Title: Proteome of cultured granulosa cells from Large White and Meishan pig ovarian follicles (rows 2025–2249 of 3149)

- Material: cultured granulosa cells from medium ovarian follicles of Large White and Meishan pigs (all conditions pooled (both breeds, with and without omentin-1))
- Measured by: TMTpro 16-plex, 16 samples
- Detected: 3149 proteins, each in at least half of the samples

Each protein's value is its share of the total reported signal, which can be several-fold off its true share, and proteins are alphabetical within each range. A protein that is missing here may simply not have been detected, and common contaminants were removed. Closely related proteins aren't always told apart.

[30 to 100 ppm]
- A0A286ZSN6, Thymopoietin
- A0A4X1W843, EGF-like domain-containing protein
- ABHD10, Abhydrolase domain containing 10, depalmitoylase
- ACD, ACD shelterin complex subunit and telomerase recruitment factor
- ACTR5, Actin-related protein 5
- ADAM10, Disintegrin and metalloproteinase domain-containing protein 10
- AFDN, Afadin, adherens junction formation factor
- AGRN, Agrin
- AIFM1, Apoptosis inducing factor mitochondria associated 1
- AK2, Adenylate kinase 2, mitochondrial
- ALCAM, CD166 antigen
- ALG2, Alpha-1,3/1,6-mannosyltransferase ALG2
- AP1G1, AP-1 complex subunit gamma
- AP3M1, AP-3 complex subunit mu-1
- APEX1, DNA-(apurinic or apyrimidinic site) endonuclease
- APLP2, Amyloid beta like protein 2
- ARID2, AT-rich interaction domain 2
- ARL2, ADP-ribosylation factor-like protein 2
- ARL6, ADP-ribosylation factor-like protein 6
- ARMC10, Armadillo repeat containing 10
- ATE1, Arginyl-tRNA--protein transferase 1
- ATF7IP, Activating transcription factor 7 interacting protein
- ATP6AP2, Renin receptor
- ATP6V1E1, V-type proton ATPase subunit E 1
- ATP6V1F, V-type proton ATPase subunit F
- BAG2, BAG cochaperone 2
- BCAM, Basal cell adhesion molecule
- BCKDK, Protein-serine/threonine kinase
- BCR, BCR activator of RhoGEF and GTPase
- C1QTNF3, C1q and TNF related 3
- CAMK1D, Calcium/calmodulin dependent protein kinase ID
- CAMK2D, Calcium/calmodulin-dependent protein kinase type II subunit delta
- CAND2, Cullin associated and neddylation dissociated 2 (putative)
- CARS1, Cysteine--tRNA ligase, cytoplasmic
- CBR2, Carbonyl reductase [NADPH] 2
- CCZ1, Vacuolar fusion protein CCZ1 homolog
- CD44, CD44 antigen
- CDC37, Hsp90 co-chaperone Cdc37
- CDC5L, Cell division cycle 5 like
- CDIPT, CDP-diacylglycerol--inositol 3-phosphatidyltransferase
- CHID1, Chitinase domain-containing protein 1
- CHL1, Cell adhesion molecule L1 like
- CHPF2, Hexosyltransferase
- CHST14, Carbohydrate sulfotransferase
- COX6B, Cytochrome c oxidase subunit
- CPSF3, Cleavage and polyadenylation specific factor 3
- CTDP1, RNA polymerase II subunit A C-terminal domain phosphatase
- CUX1, Homeobox protein cut-like
- DCPS, m7GpppX diphosphatase
- DDRGK1, DDRGK domain-containing protein 1
- DDX18, ATP-dependent RNA helicase
- DDX41, RNA helicase
- DDX52, RNA helicase
- DHODH, Dihydroorotate dehydrogenase (quinone), mitochondrial
- DHX36, RNA helicase
- DHX57, DEAH (Asp-Glu-Ala-Asp/His) box polypeptide 57
- DNAJB6, DnaJ heat shock protein family (Hsp40) member B6
- DNAJC16, DnaJ homolog subfamily C member 16
- DPP7, Dipeptidyl peptidase 7
- EBP, cholestenol Delta-isomerase
- ECM2, Extracellular matrix protein 2
- EED, Embryonic ectoderm development
- EFL1, Elongation factor like GTPase 1
- EIF2AK2, Eukaryotic translation initiation factor 2 alpha kinase 2
- ELL2, Elongation factor for RNA polymerase II 2
- ELOC, Elongin-C
- EMILIN3, Elastin microfibril interfacer 3
- ERLEC1, Endoplasmic reticulum lectin
- EXT2, Exostosin glycosyltransferase 2
- F10, Coagulation factor X
- FAHD1, Acylpyruvase FAHD1, mitochondrial
- FBN2, Fibrillin 2
- FBXO22, F-box only protein 22 isoform a
- FIS1, Mitochondrial fission 1 protein
- FOXL2, Forkhead box protein L2
- FUBP1, Far upstream element binding protein 1
- GALNT1, Polypeptide N-acetylgalactosaminyltransferase 1
- GCAT, Glycine C-acetyltransferase
- GDI1, Rab GDP dissociation inhibitor
- GFM2, Ribosome-releasing factor 2, mitochondrial
- GGT1, Glutathione hydrolase 1 proenzyme
- GHITM, Growth hormone-inducible transmembrane protein
- GID8, GID complex subunit 8 homolog
- GLYR1, Cytokine-like nuclear factor N-PAC
- GNE, Glucosamine (UDP-N-acetyl)-2-epimerase/N-acetylmannosamine kinase
- GRAMD2B, GRAM domain containing 2B
- GREB1L, GREB1 like retinoic acid receptor coactivator
- GSS, Glutathione synthetase
- GTF3C2, Ral transcription factor IIIC subunit 2
- HAT1, Histone acetyltransferase type B catalytic subunit
- HPRT1, Hypoxanthine-guanine phosphoribosyltransferase
- HTRA2, HtrA serine peptidase 2
- INTS9, Integrator complex subunit 9
- KIAA2013, KIAA2013
- KIF23, Kinesin-like protein
- KLC1, Kinesin light chain
- KPNA1, Importin subunit alpha-5
- L3MBTL3, L3MBTL histone methyl-lysine binding protein 3
- LARP7, La-related protein 7
- LASP1, LIM and SH3 domain protein 1
- LMAN2L, Lectin, mannose binding 2 like
- LOC106504547, Serpin domain-containing protein
- LPL, Lipoprotein lipase
- LRRC41, Leucine-rich repeat-containing protein 41
- LUC7L, LUC7 like
- MAGED1, Melanoma-associated antigen D1
- MAGOHB, Mago homolog B, exon junction complex subunit
- MB, Myoglobin
- ME2, Malic enzyme
- MED1, Mediator of RNA polymerase II transcription subunit 1
- METTL14, N6-adenosine-methyltransferase non-catalytic subunit
- MGAT2, Alpha-1,6-mannosyl-glycoprotein 2-beta-N-acetylglucosaminyltransferase
- MNDA, Myeloid cell nuclear differentiation antigen
- MRPL38, Large ribosomal subunit protein mL38
- MRPL41, Mitochondrial ribosomal protein L41
- MRPL45, Large ribosomal subunit protein mL45
- MTX2, Metaxin-2
- MX1, Interferon-induced GTP-binding protein Mx1
- NAA10, N-terminal amino-acid N(alpha)-acetyltransferase NatA
- NAGA, Alpha-galactosidase
- NCOA5, Nuclear receptor coactivator 5
- NDUFA5, NADH dehydrogenase [ubiquinone] 1 alpha subcomplex subunit 5
- NDUFB11, NADH dehydrogenase [ubiquinone] 1 beta subcomplex subunit 11, mitochondrial
- NDUFB7, NADH dehydrogenase [ubiquinone] 1 beta subcomplex subunit 7
- NDUFS6, NADH dehydrogenase [ubiquinone] iron-sulfur protein 6, mitochondrial
- NELFA, Negative elongation factor complex member A
- NFKB1, Nuclear factor NF-kappa-B p105 subunit
- NFKB2, Nuclear factor NF-kappa-B p100 subunit isoform X1
- NOC2L, Nucleolar complex protein 2 homolog
- NOL11, Nucleolar protein 11
- NOTCH1, Neurogenic locus notch homolog protein 1
- NRCAM, Neuronal cell adhesion molecule
- NUP50, Nucleoporin 50
- OGFOD3, 2-oxoglutarate and iron dependent oxygenase domain containing 3
- OLA1, Obg-like ATPase 1
- ORC4, Origin recognition complex subunit 4
- PAFAH1B3, 1-alkyl-2-acetylglycerophosphocholine esterase
- PAICS, PurE domain-containing protein
- PAK4, non-specific serine/threonine protein kinase
- PALM2AKAP2, PALM2-AKAP2 fusion
- PAPOLA, Poly(A) polymerase
- PAXBP1, PAX3 and PAX7 binding protein 1
- PCOLCE, Procollagen C-endopeptidase enhancer
- PDXDC1, Pyridoxal dependent decarboxylase domain containing 1
- PFDN2, Prefoldin subunit 2
- PMVK, Phosphomevalonate kinase
- PNPLA7, Patatin like phospholipase domain containing 7
- POLR1A, DNA-directed RNA polymerase subunit
- POLR2C, RNA polymerase II subunit C
- POLR2I, DNA-directed RNA polymerase II subunit RPB9
- PPP4C, Serine/threonine-protein phosphatase
- PRCP, Prolylcarboxypeptidase
- PRPF38A, Pre-mRNA-splicing factor 38A
- PTCD3, Small ribosomal subunit protein mS39
- PTPRD, protein-tyrosine-phosphatase
- QPCT, Glutaminyl-peptide cyclotransferase
- RAB23, RAB23, member RAS onco family
- RAD21, Double-strand-break repair protein rad21 homolog
- RBM22, Pre-mRNA-splicing factor RBM22
- RBM8A, RNA-binding protein 8A
- RHOT2, Mitochondrial Rho GTPase 2
- RLF, RLF zinc finger
- RPF2, Ribosome production factor 2 homolog
- RPL34, Large ribosomal subunit protein eL34
- RPL35, Large ribosomal subunit protein uL29
- RPLP1, Large ribosomal subunit protein P1
- RPRD2, Regulation of nuclear pre-mRNA domain containing 2
- RPS20, Small ribosomal subunit protein uS10
- RPS25, 40S ribosomal protein S25
- RRP1, Ribosomal RNA processing 1
- S100A1, Protein S100-A1
- SAMHD1, Deoxynucleoside triphosphate triphosphohydrolase SAMHD1
- SBDS, Ribosome maturation protein SBDS
- SCCPDH, Saccharopine dehydrogenase-like oxidoreductase
- SCD, Stearoyl-CoA desaturase
- SEC24C, SEC24 homolog C, COPII coat complex component
- SEPTIN11, Septin
- SF3B5, Splicing factor 3B subunit 5
- SIGMAR1, Sigma non-opioid intracellular receptor 1
- SIRT3, Sirtuin 3
- SKIC8, Superkiller complex protein 8
- SLC25A22, Mitochondrial glutamate carrier 1
- SLC29A1, Equilibrative nucleoside transporter 1 isoform 2
- SLC30A7, Zinc transporter
- SLC45A2, Solute carrier family 45 member 2
- SMIM7, Small integral membrane protein 7
- SMPD1, Sphingomyelin phosphodiesterase
- SNX9, Sorting nexin
- SPATS2L, SPATS2-like protein isoform d
- SPHK1, Sphingosine kinase 1
- STBD1, CBM20 domain-containing protein
- SUGT1, SGT1 homolog, MIS12 kinetochore complex assembly cochaperone
- SVEP1, Sushi, von Willebrand factor type A, EGF and pentraxin domain containing 1
- TBK1, TANK binding kinase 1
- TCOF1, Treacle ribosome biosis factor 1
- TFIP11, Tuftelin-interacting protein 11
- TGFBR3, Transforming growth factor beta receptor type 3
- THOP1, Thimet oligopeptidase
- TIE1, receptor protein-tyrosine kinase
- TMEM209, Transmembrane protein 209
- TMT1A, Methyltransferase like 7A
- TNIK, non-specific serine/threonine protein kinase
- TNS1, Tensin 1
- TOR1A, Torsin
- TOR1AIP2, Torsin 1A interacting protein 2
- TPX2, TPX2 microtubule nucleation factor
- TRABD, TraB domain containing
- TRIP13, Pachytene checkpoint protein 2 homolog
- TRNT1, tRNA nucleotidyl transferase 1
- TTC17, Tetratricopeptide repeat domain 17
- TUBGCP2, Gamma-tubulin complex component
- UBE2NL, UBC core domain-containing protein
- UBXN7, UBX domain protein 7
- UCHL5, Ubiquitin carboxyl-terminal hydrolase isozyme L5
- UFM1, Ubiquitin-fold modifier 1
- UQCC2, Mitochondrial nucleoid factor 1
- VIRMA, Protein virilizer homolog isoform X1
- VKORC1L1, vitamin-K-epoxide reductase (warfarin-sensitive)
- VPS26B, VPS26, retromer complex component B
- VPS29, Vacuolar protein sorting-associated protein 29
- VPS4B, Vacuolar protein sorting 4 homolog B
- WARS2, tryptophan--tRNA ligase
- WASHC5, WASH complex subunit 5
- WDR82, WD repeat domain 82
- ZMYM2, Zinc finger MYM-type containing 2